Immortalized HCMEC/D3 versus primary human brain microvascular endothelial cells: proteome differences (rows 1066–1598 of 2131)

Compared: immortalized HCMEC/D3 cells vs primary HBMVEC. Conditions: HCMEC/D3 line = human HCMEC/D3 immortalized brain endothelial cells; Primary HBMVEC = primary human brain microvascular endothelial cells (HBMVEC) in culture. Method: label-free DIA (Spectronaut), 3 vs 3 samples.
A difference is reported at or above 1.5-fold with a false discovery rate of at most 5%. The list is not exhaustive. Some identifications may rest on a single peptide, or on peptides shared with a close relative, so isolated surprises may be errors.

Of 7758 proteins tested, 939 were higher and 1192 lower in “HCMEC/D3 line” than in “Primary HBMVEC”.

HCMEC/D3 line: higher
symbol	protein_id	factor	consistent_replicates
KNL1	Q8NG31	2×	3/3
RFX5	P48382	2×	3/3
THAP11	Q96EK4	2×	3/3
HELZ2	Q9BYK8	2×	3/3
POLE3	Q9NRF9	2×	3/3
PDXP	Q96GD0	2×	3/3
FANCD2	Q9BXW9	2×	3/3
ATP13A3	Q9H7F0	2×	3/3
SEC14L2	O76054	2×	3/3
LRRC1	Q9BTT6	2×	3/3
UBE2S	Q16763	2×	3/3
MLLT6	P55198	2×	3/3
IFI35	P80217	2×	3/3
CDK2	P24941	2×	3/3
SYAP1	Q96A49	2×	3/3
THUMPD3	Q9BV44	2×	3/3
PTPN2	P17706	2×	3/3
GTPBP2	Q9BX10	2×	3/3
HSPA1A/HSPA1B	P0DMV8	2×	3/3
PYGL	P06737	2×	3/3
MIOS	Q9NXC5	2×	3/3
RFC4	P35249	2×	3/3
FANCI	Q9NVI1	2×	3/3
SLC12A5	Q9H2X9	2×	3/3
PLGRKT	Q9HBL7	2×	3/3
NCAPD2	Q15021	2×	3/3
TIMELESS	Q9UNS1	2×	3/3
CDC37L1	Q7L3B6	2×	3/3
TNIP1	Q15025	2×	3/3
ASNS	P08243	2×	3/3
DHCR24	Q15392	2×	3/3
IGF2	P01344	2×	3/3
SPAG1	Q07617	2×	3/3
ESS2	Q96DF8	2×	3/3
KRT7	P08729	1.9×	3/3
GJA5	P36382	1.9×	3/3
TONSL	Q96HA7	1.9×	3/3
TFAM	Q00059	1.9×	3/3
MGME1	Q9BQP7	1.9×	3/3
KLC2	Q9H0B6	1.9×	3/3
ALKBH4	Q9NXW9	1.9×	3/3
TDRKH	Q9Y2W6	1.9×	3/3
DST	Q03001	1.9×	3/3
SEPTIN9	Q9UHD8	1.9×	3/3
RAPGEF6	Q8TEU7	1.9×	3/3
KIF4A	O95239	1.9×	3/3
BRPF1	P55201	1.9×	3/3
LMO2	P25791	1.9×	3/3
MYO19	Q96H55	1.9×	3/3
THEMIS2	Q5TEJ8	1.9×	3/3
ZWINT	O95229	1.9×	3/3
FNIP1	Q8TF40	1.9×	3/3
KCT2	Q8NC54	1.9×	3/3
UAP1	Q16222	1.9×	3/3
ZNF644	Q9H582	1.9×	3/3
TGS1	Q96RS0	1.9×	3/3
NDC80	O14777	1.9×	3/3
FHL1	Q13642	1.9×	3/3
AKT2	P31751	1.9×	3/3
MPP1	Q00013	1.9×	3/3
LRRFIP1	Q32MZ4	1.9×	3/3
CBFB	Q13951	1.9×	3/3
ANAPC16	Q96DE5	1.9×	3/3
SQSTM1	Q13501	1.9×	3/3
CDC45	O75419	1.9×	3/3
ACSF2	Q96CM8	1.9×	3/3
SAMHD1	Q9Y3Z3	1.9×	3/3
CWC25	Q9NXE8	1.9×	3/3
NHEJ1	Q9H9Q4	1.9×	3/3
PHF3	Q92576	1.9×	3/3
DSN1	Q9H410	1.9×	3/3
MAP2K3	P46734	1.9×	3/3
OSGEPL1	Q9H4B0	1.9×	3/3
WDR45	Q9Y484	1.9×	3/3
MEPCE	Q7L2J0	1.9×	3/3
S100A2	P29034	1.9×	3/3
NCAPG2	Q86XI2	1.9×	3/3
POLD2	P49005	1.9×	3/3
PPP2R1B	P30154	1.9×	3/3
OSBP2	Q969R2	1.9×	3/3
RXRB	P28702	1.9×	3/3
FANCA	O15360	1.9×	3/3
CDCA2	Q69YH5	1.9×	3/3
TNS3	Q68CZ2	1.8×	3/3
GPATCH11	Q8N954	1.8×	3/3
GSTZ1	O43708	1.8×	3/3
KPNA2	P52292	1.8×	3/3
NUF2	Q9BZD4	1.8×	3/3
FZD6	O60353	1.8×	3/3
CYP51A1	Q16850	1.8×	3/3
H1-10	Q92522	1.8×	3/3
IFIH1	Q9BYX4	1.8×	3/3
COL1A1	P02452	1.8×	3/3
BMI1	P35226	1.8×	3/3
FOXP4	Q8IVH2	1.8×	3/3
LGALS3	P17931	1.8×	3/3
CDCP1	Q9H5V8	1.8×	3/3
SLC16A3	O15427	1.8×	3/3
POLR3F	Q9H1D9	1.8×	3/3
URGCP	Q8TCY9	1.8×	3/3
WBP4	O75554	1.8×	3/3
TRMT11	Q7Z4G4	1.8×	3/3
PALM	O75781	1.8×	3/3
CHURC1	Q8WUH1	1.8×	3/3
H2AZ1/H2AZ2	P0C0S5	1.8×	3/3
TNS2	Q63HR2	1.8×	3/3
ADIRF	Q15847	1.8×	3/3
NOL12	Q9UGY1	1.8×	3/3
SNAPC1	Q16533	1.8×	3/3
HDHD2	Q9H0R4	1.8×	3/3
SGF29	Q96ES7	1.8×	3/3
FEM1B	Q9UK73	1.8×	3/3
MCMBP	Q9BTE3	1.8×	3/3
SUZ12	Q15022	1.8×	3/3
SMCHD1	A6NHR9	1.8×	2/2
GZF1	Q9H116	1.8×	3/3
NAB2	Q15742	1.8×	3/3
WASF1	Q92558	1.8×	3/3
STAMBP	O95630	1.8×	3/3
TPCN1	Q9ULQ1	1.8×	3/3
FOSL2	P15408	1.8×	3/3
LDLR	P01130	1.8×	3/3
PXMP4	Q9Y6I8	1.8×	3/3
MBD1	Q9UIS9	1.8×	3/3
GINS1	Q14691	1.8×	3/3
PDCD1LG2	Q9BQ51	1.8×	3/3
RIN1	Q13671	1.8×	3/3
SLC1A4	P43007	1.8×	3/3
MIS12	Q9H081	1.8×	3/3
NR2C2AP	Q86WQ0	1.8×	3/3
ABHD12	Q8N2K0	1.8×	3/3
RFC5	P40937	1.8×	3/3
PTPN21	Q16825	1.8×	3/3
TMCO4	Q5TGY1	1.8×	3/3
ARK2N	Q96B23	1.8×	3/3
DSCC1	Q9BVC3	1.8×	3/3
SLC38A1	Q9H2H9	1.8×	3/3
HSD17B10	Q99714	1.8×	3/3
AK6	Q9Y3D8	1.8×	3/3
LYSMD2	Q8IV50	1.8×	3/3
SQOR	Q9Y6N5	1.8×	3/3
MYO18A	Q92614	1.8×	3/3
H1-4	P10412	1.8×	3/3
TRMT5	Q32P41	1.8×	3/3
ARHGAP12	Q8IWW6	1.8×	3/3
GSTM2	P28161	1.8×	3/3
MRFAP1	Q9Y605	1.8×	3/3
RIMOC1	A6NDU8	1.8×	2/2
CEP350	Q5VT06	1.8×	3/3
CCDC59	Q9P031	1.8×	3/3
NFKBIA	P25963	1.8×	3/3
CHMP5	Q9NZZ3	1.7×	3/3
HIP1	O00291	1.7×	2/2
CDKN2AIP	Q9NXV6	1.7×	3/3
MTSS2	Q765P7	1.7×	3/3
CALCOCO2	Q13137	1.7×	3/3
MKLN1	Q9UL63	1.7×	3/3
NFIB	O00712	1.7×	3/3
RAB3A	P20336	1.7×	3/3
RRM2	P31350	1.7×	3/3
MAP3K20	Q9NYL2	1.7×	3/3
PDCD2L	Q9BRP1	1.7×	3/3
ANP32E	Q9BTT0	1.7×	3/3
STK3	Q13188	1.7×	3/3
COX17	Q14061	1.7×	3/3
DHX33	Q9H6R0	1.7×	3/3
NTMT1	Q9BV86	1.7×	3/3
TACC2	O95359	1.7×	3/3
FAM133B/FAM133A	Q5BKY9	1.7×	3/3
ERCC6L	Q2NKX8	1.7×	3/3
SPC25	Q9HBM1	1.7×	3/3
UNG	P13051	1.7×	3/3
PACSIN3	Q9UKS6	1.7×	3/3
ERBIN	Q96RT1	1.7×	3/3
MSI2	Q96DH6	1.7×	3/3
NSMCE1	Q8WV22	1.7×	3/3
CENPT	Q96BT3	1.7×	3/3
SUGP2	Q8IX01	1.7×	3/3
UPF3B	Q9BZI7	1.7×	3/3
PPP3CB	P16298	1.7×	3/3
COX16	Q9P0S2	1.7×	3/3
POLA1	P09884	1.7×	3/3
CCDC92	Q53HC0	1.7×	3/3
MYL1	P05976	1.7×	3/3
GINS3	Q9BRX5	1.7×	3/3
DIAPH1	O60610	1.7×	3/3
FKBP4	Q02790	1.7×	3/3
LIMD1	Q9UGP4	1.7×	3/3
CNN3	Q15417	1.7×	3/3
TLK2	Q86UE8	1.7×	3/3
CARD19	Q96LW7	1.7×	3/3
DHRS4	Q9BTZ2	1.7×	3/3
ABHD14B	Q96IU4	1.7×	3/3
NSRP1	Q9H0G5	1.7×	3/3
RMDN1	Q96DB5	1.7×	3/3
TAF8	Q7Z7C8	1.7×	3/3
SOD2	P04179	1.7×	3/3
SPC24	Q8NBT2	1.7×	3/3
RPUSD3	Q6P087	1.7×	3/3
CDT1	Q9H211	1.7×	3/3
ANKRD27	Q96NW4	1.7×	3/3
STRBP	Q96SI9	1.7×	3/3
MRPS18B	Q9Y676	1.7×	3/3
POLA2	Q14181	1.7×	3/3
EARS2	Q5JPH6	1.7×	3/3
POMGNT1	Q8WZA1	1.7×	3/3
CDK8	P49336	1.7×	3/3
UHRF1	Q96T88	1.7×	3/3
GTF2B	Q00403	1.7×	3/3
ZMYND8	Q9ULU4	1.7×	3/3
USP10	Q14694	1.7×	3/3
DAGLB	Q8NCG7	1.7×	3/3
RNASEH2C	Q8TDP1	1.7×	3/3
RAD51	Q06609	1.7×	3/3
ATXN7	O15265	1.7×	3/3
PAICS	P22234	1.7×	3/3
RPA3	P35244	1.7×	3/3
DEK	P35659	1.7×	3/3
POMP	Q9Y244	1.7×	3/3
ARHGEF10L	Q9HCE6	1.7×	3/3
TARS2	Q9BW92	1.7×	3/3
ARID2	Q68CP9	1.7×	3/3
USP24	Q9UPU5	1.7×	3/3
RAB23	Q9ULC3	1.7×	3/3
CALCOCO1	Q9P1Z2	1.7×	3/3
ZNF879	B4DU55	1.7×	2/2
FRG1	Q14331	1.7×	3/3
CDK5RAP2	Q96SN8	1.7×	3/3
COPRS	Q9NQ92	1.7×	3/3
HLTF	Q14527	1.7×	3/3
KATNBL1	Q9H079	1.7×	3/3
ORC2	Q13416	1.7×	3/3
CDK4	P11802	1.7×	3/3
RFC3	P40938	1.7×	3/3
ARHGEF40	Q8TER5	1.7×	3/3
NCOR1	O75376	1.7×	3/3
HMGB2	P26583	1.7×	3/3
MGARP	Q8TDB4	1.7×	3/3
SPIN1	Q9Y657	1.7×	3/3
FAM169A	Q9Y6X4	1.7×	3/3
GLUL	P15104	1.7×	3/3
SORBS1	Q9BX66	1.7×	3/3
JUN	P05412	1.7×	3/3
SIN3A	Q96ST3	1.7×	3/3
METTL2B	Q6P1Q9	1.7×	3/3
BAZ1B	Q9UIG0	1.6×	3/3
AZI2	Q9H6S1	1.6×	3/3
ACAT2	Q9BWD1	1.6×	3/3
CIZ1	Q9ULV3	1.6×	3/3
RBBP7	Q16576	1.6×	3/3
PNISR	Q8TF01	1.6×	3/3
MICA	Q29983	1.6×	3/3
CDK19	Q9BWU1	1.6×	3/3
SLBP	Q14493	1.6×	3/3
RBM19	Q9Y4C8	1.6×	3/3
SIRT1	Q96EB6	1.6×	3/3
TMT1A	Q9H8H3	1.6×	3/3
TMPO	P42166	1.6×	3/3
C9orf78	Q9NZ63	1.6×	3/3
YRDC	Q86U90	1.6×	3/3
ICAM1	P05362	1.6×	3/3
BRD2	P25440	1.6×	3/3
CYBRD1	Q53TN4	1.6×	3/3
SERINC3	Q13530	1.6×	3/3
KAT7	O95251	1.6×	3/3
TLK1	Q9UKI8	1.6×	3/3
DHFR	P00374	1.6×	3/3

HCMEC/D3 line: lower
gene_name	accession	factor	consistent_replicates
HEG1	Q9ULI3	2.3×	3/3
MTA1	Q13330	2.3×	3/3
PIGG	Q5H8A4	2.3×	3/3
SERPINB1	P30740	2.3×	3/3
CCPG1	Q9ULG6	2.3×	3/3
ARVCF	O00192	2.3×	2/2
MAPRE2	Q15555	2.3×	3/3
FBN2	P35556	2.3×	3/3
SLC12A7	Q9Y666	2.3×	3/3
TRAF7	Q6Q0C0	2.3×	3/3
CPT1A	P50416	2.3×	3/3
ACOT11	Q8WXI4	2.3×	3/3
ASRGL1	Q7L266	2.3×	3/3
TMEM147	Q9BVK8	2.3×	3/3
SLC9A1	P19634	2.3×	3/3
CHST12	Q9NRB3	2.3×	3/3
P3H1	Q32P28	2.3×	3/3
INKA1	Q96EL1	2.3×	3/3
ARSB	P15848	2.3×	3/3
MAST4	O15021	2.3×	3/3
NIBAN1	Q9BZQ8	2.3×	3/3
KRT19	P08727	2.3×	3/3
TSPAN6	O43657	2.3×	3/3
DLC1	Q96QB1	2.3×	3/3
PTPRF	P10586	2.3×	3/3
PNPLA6	Q8IY17	2.3×	3/3
PGD	P52209	2.3×	3/3
DTNA	Q9Y4J8	2.3×	3/3
PIR	O00625	2.3×	3/3
PCYOX1L	Q8NBM8	2.3×	3/3
GNPTAB	Q3T906	2.2×	3/3
STON1	Q9Y6Q2	2.2×	3/3
SLC27A3	Q5K4L6	2.2×	3/3
SPPL2B	Q8TCT7	2.2×	3/3
P4HB	P07237	2.2×	3/3
CYRIA	Q9H0Q0	2.2×	3/3
INPP5F	Q9Y2H2	2.2×	3/3
SDF4	Q9BRK5	2.2×	3/3
PLOD1	Q02809	2.2×	3/3
TMEM154	Q6P9G4	2.2×	3/3
ACOX3	O15254	2.2×	3/3
AVL9	Q8NBF6	2.2×	3/3
PHPT1	Q9NRX4	2.2×	3/3
MAGI1	Q96QZ7	2.2×	3/3
YBX3	P16989	2.2×	3/3
TPK1	Q9H3S4	2.2×	3/3
EDEM3	Q9BZQ6	2.2×	3/3
KIAA1217	Q5T5P2	2.2×	3/3
SNX18	Q96RF0	2.2×	3/3
SASH1	O94885	2.2×	3/3
FAM219B	Q5XKK7	2.2×	3/3
CALHM5	Q8N5C1	2.2×	3/3
NTAN1	Q96AB6	2.2×	3/3
ATG4A	Q8WYN0	2.2×	3/3
MGAT1	P26572	2.2×	3/3
RHBDF2	Q6PJF5	2.2×	3/3
DOCK9	Q9BZ29	2.2×	3/3
KIF21A	Q7Z4S6	2.2×	3/3
DAB2IP	Q5VWQ8	2.2×	3/3
AGPAT5	Q9NUQ2	2.2×	3/3
SNX16	P57768	2.2×	3/3
POGLUT3	Q7Z4H8	2.2×	3/3
TSKU	Q8WUA8	2.2×	3/3
RNF149	Q8NC42	2.2×	3/3
SUOX	P51687	2.2×	3/3
PDIA5	Q14554	2.2×	3/3
EPDR1	Q9UM22	2.2×	3/3
SCD5	Q86SK9	2.2×	3/3
NRG1	Q02297	2.2×	3/3
DPY19L1	Q2PZI1	2.2×	3/3
ADD1	P35611	2.2×	3/3
TRIM23	P36406	2.2×	3/3
SETD7	Q8WTS6	2.2×	3/3
POFUT2	Q9Y2G5	2.2×	3/3
ABI3	Q9P2A4	2.2×	3/3
ATRN	O75882	2.2×	3/3
SLC2A3	P11169	2.2×	3/3
MYH10	P35580	2.2×	3/3
FAM8A1	Q9UBU6	2.2×	3/3
THNSL1	Q8IYQ7	2.2×	3/3
SDHAF1	A6NFY7	2.1×	2/2
RDH13	Q8NBN7	2.1×	3/3
UAP1L1	Q3KQV9	2.1×	3/3
FBXO11	Q86XK2	2.1×	3/3
B4GALT5	O43286	2.1×	3/3
ALDH16A1	Q8IZ83	2.1×	3/3
MAP4K4	O95819	2.1×	3/3
PHGDH	O43175	2.1×	3/3
BIN3	Q9NQY0	2.1×	3/3
PALD1	Q9ULE6	2.1×	3/3
FUNDC1	Q8IVP5	2.1×	3/3
MTSS1	O43312	2.1×	3/3
SPATA20	Q8TB22	2.1×	3/3
DPY19L3	Q6ZPD9	2.1×	3/3
PRKCH	P24723	2.1×	3/3
DDX28	Q9NUL7	2.1×	3/3
RGL2	O15211	2.1×	3/3
ST3GAL6	Q9Y274	2.1×	3/3
PHLDA3	Q9Y5J5	2.1×	3/3
ALDH2	P05091	2.1×	3/3
ECE1	P42892	2.1×	3/3
TBCK	Q8TEA7	2.1×	3/3
ADAM10	O14672	2.1×	3/3
ANPEP	P15144	2.1×	3/3
VAMP5	O95183	2.1×	3/3
SUMF1	Q8NBK3	2.1×	3/3
MBOAT7	Q96N66	2.1×	3/3
GET1	O00258	2.1×	2/2
SCRN2	Q96FV2	2.1×	3/3
CNPY4	Q8N129	2.1×	3/3
FLI1	Q01543	2.1×	3/3
RHOC	P08134	2.1×	3/3
GRAMD1A	Q96CP6	2.1×	3/3
MAN2A1	Q16706	2.1×	3/3
RNF170	Q96K19	2.1×	3/3
RASSF2	P50749	2.1×	3/3
CNTNAP1	P78357	2.1×	3/3
POMT1	Q9Y6A1	2.1×	3/3
EXT2	Q93063	2.1×	3/3
WDR37	Q9Y2I8	2.1×	3/3
GAA	P10253	2.1×	3/3
CRTAP	O75718	2.1×	3/3
ACSF3	Q4G176	2.1×	3/3
TRIM24	O15164	2.1×	3/3
EI24	O14681	2.1×	3/3
ENOSF1	Q7L5Y1	2.1×	3/3
ST3GAL2	Q16842	2.1×	3/3
ORAI1	Q96D31	2.1×	3/3
ADGRF5	Q8IZF2	2.1×	3/3
MGP	P08493	2.1×	3/3
SLC38A7	Q9NVC3	2.1×	3/3
GALNT4	Q8N4A0	2.1×	3/3
AFAP1	Q8N556	2.1×	3/3
CLPTM1	O96005	2.1×	3/3
ATP11A	P98196	2.1×	3/3
KBTBD2	Q8IY47	2.1×	3/3
QSOX1	O00391	2.1×	2/2
EIF2AK3	Q9NZJ5	2.1×	3/3
RAI14	Q9P0K7	2.1×	3/3
MINPP1	Q9UNW1	2×	3/3
PCM1	Q15154	2×	3/3
FURIN	P09958	2×	3/3
RRAS	P10301	2×	3/3
FKBP1A	P62942	2×	3/3
STAT5B	P51692	2×	3/3
GSPT2	Q8IYD1	2×	3/3
SRD5A3	Q9H8P0	2×	3/3
ADA	P00813	2×	3/3
HID1	Q8IV36	2×	3/3
BNIP3L	O60238	2×	3/3
TTC7B	Q86TV6	2×	3/3
SBF2	Q86WG5	2×	3/3
NKIRAS2	Q9NYR9	2×	3/3
TCIRG1	Q13488	2×	3/3
SPTLC2	O15270	2×	3/3
CCAR2	Q8N163	2×	3/3
TGOLN2	O43493	2×	3/3
SLC43A3	Q8NBI5	2×	3/3
DKK3	Q9UBP4	2×	3/3
PRDX4	Q13162	2×	3/3
RHOB	P62745	2×	3/3
FLT4	P35916	2×	3/3
COL4A2	P08572	2×	3/3
MGRN1	O60291	2×	3/3
PVR	P15151	2×	3/3
HSP90B1	P14625	2×	3/3
GSAP	A4D1B5	2×	2/2
ICA1	Q05084	2×	3/3
SMPD1	P17405	2×	3/3
PPP2R5A	Q15172	2×	3/3
PPP2CB	P62714	2×	3/3
RAB11FIP3	O75154	2×	3/3
FNDC3B	Q53EP0	2×	3/3
INPP4A	Q96PE3	2×	3/3
KSR1	Q8IVT5	2×	3/3
RALB	P11234	2×	3/3
PLBD2	Q8NHP8	2×	3/3
PTPRM	P28827	2×	3/3
TNFRSF6B	O95407	2×	3/3
GPX4	P36969	2×	3/3
SHARPIN	Q9H0F6	2×	3/3
B4GALT7	Q9UBV7	2×	3/3
CHP1	Q99653	2×	3/3
DNAJC3	Q13217	2×	3/3
AK4	P27144	2×	3/3
TMEM175	Q9BSA9	2×	3/3
TMEM123	Q8N131	2×	3/3
RNF144B	Q7Z419	2×	3/3
COA1	Q9GZY4	2×	3/3
SSBP2	P81877	2×	3/3
ERAP2	Q6P179	2×	3/3
SYNJ2	O15056	2×	3/3
S100A16	Q96FQ6	2×	3/3
ALKBH8	Q96BT7	2×	3/3
LIMK2	P53671	2×	3/3
FMNL3	Q8IVF7	1.9×	3/3
SLC1A5	Q15758	1.9×	3/3
VIM	P08670	1.9×	3/3
TANC1	Q9C0D5	1.9×	3/3
CDR2L	Q86X02	1.9×	3/3
H1-1	Q02539	1.9×	3/3
SYNGR2	O43760	1.9×	3/3
RPP25	Q9BUL9	1.9×	3/3
GBE1	Q04446	1.9×	3/3
POGLUT2	Q6UW63	1.9×	3/3
MYO5A	Q9Y4I1	1.9×	3/3
PSTPIP2	Q9H939	1.9×	3/3
SLC25A15	Q9Y619	1.9×	3/3
RENBP	P51606	1.9×	3/3
RASA3	Q14644	1.9×	3/3
LYRM1	O43325	1.9×	3/3
DYNC1LI2	O43237	1.9×	3/3
CCN2	P29279	1.9×	3/3
TMEM120A	Q9BXJ8	1.9×	3/3
TIGAR	Q9NQ88	1.9×	3/3
VAMP8	Q9BV40	1.9×	3/3
PALM2AKAP2	Q9Y2D5	1.9×	3/3
REL	Q04864	1.9×	3/3
LAMB1	P07942	1.9×	3/3
ARHGEF10	O15013	1.9×	3/3
FLNB	O75369	1.9×	3/3
GPX7	Q96SL4	1.9×	3/3
BCAT1	P54687	1.9×	3/3
CTHRC1	Q96CG8	1.9×	3/3
STK11IP	Q8N1F8	1.9×	3/3
COL4A1	P02462	1.9×	3/3
PDLIM7	Q9NR12	1.9×	3/3
SAMD4A	Q9UPU9	1.9×	3/3
MECOM	Q03112	1.9×	3/3
GALK2	Q01415	1.9×	3/3
FKBP9	O95302	1.9×	3/3
PRMT1	Q99873	1.9×	3/3
FCHSD2	O94868	1.9×	3/3
PCMTD1	Q96MG8	1.9×	3/3
DPYSL2	Q16555	1.9×	3/3
PLPBP	O94903	1.9×	3/3
ATP5MJ	P56378	1.9×	3/3
LSS	P48449	1.9×	3/3
ATP6V1H	Q9UI12	1.9×	3/3
SEC24D	O94855	1.9×	3/3
ABCD1	P33897	1.9×	3/3
EHD1	Q9H4M9	1.9×	3/3
SELENOO	Q9BVL4	1.9×	3/3
ITGB5	P18084	1.9×	3/3
ATP6V1B2	P21281	1.9×	3/3
SFXN1	Q9H9B4	1.9×	3/3
GYS1	P13807	1.9×	3/3
AP2S1	P53680	1.9×	3/3
NME4	O00746	1.9×	3/3
ADCY7	P51828	1.9×	3/3
C1GALT1C1	Q96EU7	1.9×	3/3
CYB5R2	Q6BCY4	1.9×	3/3
CD151	P48509	1.9×	3/3
CLCN6	P51797	1.9×	3/3
TXNDC11	Q6PKC3	1.9×	3/3
CEP170	Q5SW79	1.9×	3/3
FAM210B	Q96KR6	1.9×	3/3
PPIB	P23284	1.9×	3/3
SERPINB6	P35237	1.9×	3/3
NME3	Q13232	1.9×	3/3
KIF13B	Q9NQT8	1.8×	3/3
CASP7	P55210	1.8×	3/3
FASTKD1	Q53R41	1.8×	3/3
ARHGAP24	Q8N264	1.8×	3/3
FERRY3	Q9NQ89	1.8×	3/3
NNMT	P40261	1.8×	3/3